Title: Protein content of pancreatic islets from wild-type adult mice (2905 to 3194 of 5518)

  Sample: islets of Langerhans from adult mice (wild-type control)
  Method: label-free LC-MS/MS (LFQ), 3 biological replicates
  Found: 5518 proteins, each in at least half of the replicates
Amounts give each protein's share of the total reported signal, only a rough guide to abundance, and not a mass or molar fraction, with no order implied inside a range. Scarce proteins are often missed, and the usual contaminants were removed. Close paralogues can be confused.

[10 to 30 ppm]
  Abcb7
  Acad11
  Acot8
  Acp2
  Acsl4
  Acss2
  Ado
  Ahctf1
  Akap8l
  Akr1c19
  Aldh1a7
  Alg1
  Aplp1
  Appl2
  Araf
  Arhgef16
  Armc6
  Atp2b2
  Atp6v0a2
  Aup1
  Bace2
  Bckdk
  Bcr
  Bles03
  Braf
  Brk1
  C8b
  Ca15
  Cand2
  Cant1
  Carmil1
  Casr
  Ccdc12
  Ccpg1
  Cd2bp2
  Cd74
  Cdc42bpg
  Cdc42ep4
  Cdc73
  Cdk11b
  Cdkn2c
  Champ1
  Chmp2a
  Ciao1
  Cisd3
  Cmtr1
  Cnrip1
  Cpne1
  Cpsf1
  Cpsf2
  Cpsf3
  Cpt1a
  Crebbp/Ep300
  Creld1
  Crym
  Csnk1d/Csnk1e
  Ctsc
  Cutc
  Cybc1
  Dazap1
  Dbr1
  Dcn
  Dctn3
  Ddx18
  Degs1
  Dgke
  Dhcr7
  Dhodh
  Dhx8
  Dipk2a
  Dmxl1
  Dnajc2
  Dtnb
  Dync2h1
  Ech1
  Edf1
  Elmo1
  Eml4
  Enah
  Ephx2
  Esrp1
  Exoc6b
  Exog
  Extl2
  Fam162a
  Fam3a
  Fam98a
  Fhl2
  Flad1
  Fn3krp
  Focad
  Fto
  Ganc
  Gapvd1
  Gatad2a
  Gatad2b
  Gbp2
  Gna13
  Gnpda1
  Gnpda2
  Golga1
  Gorab
  Gpx2
  Grcc10
  Gstk1
  Gtf2e2
  Gtf2f1
  Gtpbp4
  Gyg1
  Habp4
  Hacl1
  Hccs
  Hexim1
  Hip1
  Hlcs
  Hs2st1
  Htatsf1
  Htra2
  Iba57
  Ifi30
  Ints9
  Ipo9
  Irf2bpl
  Irf3
  Itgb2
  Itpkb
  Itsn1
  Kcmf1
  Kdsr
  Kif2a
  Lamtor3
  Lcmt1
  Ldah
  Ldhd
  Lemd3
  Leng9
  Leo1
  Lgals9
  Lgmn
  Lman2l
  Lpcat3
  Lrch1
  Lrrc8d
  Lrrfip1
  Lyrm7
  Magt1
  Manbal
  Map1s
  Map3k15
  Map6
  Map7d2
  Marcksl1
  Mbnl1
  Mcat
  Mcpt4
  Mfap1
  Mien1
  Mrps9
  Mtch1
  Mup2/Mup18/Mup6
  Myo1e
  Naa10
  Nav1
  Ncor2
  Ndufaf2
  Ndufaf7
  Nelfcd
  Nfkb1
  Nova2
  Nqo1
  Nrip2
  Nsdhl
  Nubpl
  Nudt16
  Nup133
  Nup54
  Ocrl
  Osbpl9
  Otud4
  Oxsm
  Paip1
  Pak3
  Palm
  Pals2
  Pam16
  Papola
  Pcbp3
  Pdk3
  Pgam5
  Phykpl
  Pigg
  Pitpnm1
  Pkn2
  Plcb1
  Plrg1
  Pnpla8
  Pomgnt1
  Pomgnt2
  Pon2
  Ppil4
  Ppip5k2
  Ppp1cc
  Ppp2r5a
  Ppp2r5d
  Prp4k
  Prph
  Prr12
  Prune1
  Prxl2a
  Prxl2b
  Psmg1
  Ptprc
  Pycard
  Q9CPS8 (Small membrane A-kinase anchor protein)
  Q9CRC3 (UPF0235 protein C15orf40 homolog)
  Rab3c
  Rab4b
  Rab8b
  Rab9a
  Rabif
  Rac2
  Rars2
  Rbm12
  Rbp4
  Rheb
  Rmc1
  Rmdn1
  Rragc/Rragd
  Rufy2
  Scn10a
  Scyl2
  Sec61g
  Serping1
  Serpini1
  Setd3
  Sez6l
  Shfl
  Sik3
  Sin3a
  Slc12a2
  Slc25a51
  Slc35b1
  Slc44a2
  Slc4a1
  Slc7a5
  Smndc1
  Smpd4
  Smpdl3a
  Snap25
  Snx18
  Snx27
  Snx7
  Sort1
  Spag7
  Spp1
  Ssu72
  Stk32a
  Sts
  Stxbp3
  Syne2
  Taco1
  Thoc2
  Tmem63a
  Trappc12
  Trappc3
  Tsen34
  Ttc38
  Tubg1/Tubg2
  Twf2
  Uap1
  Ubl7
  Ubr7
  Ubxn6
  Usp10
  Vipas39
  Vps11
  Vps28
  Vps36
  Vps51
  Vps52
  Washc5
  Wdr12
  Wdr43
  Yif1a
  Yipf2
  Yipf4
  Zc3h11a
  Zc3h4
  Znfx1
  Znrd2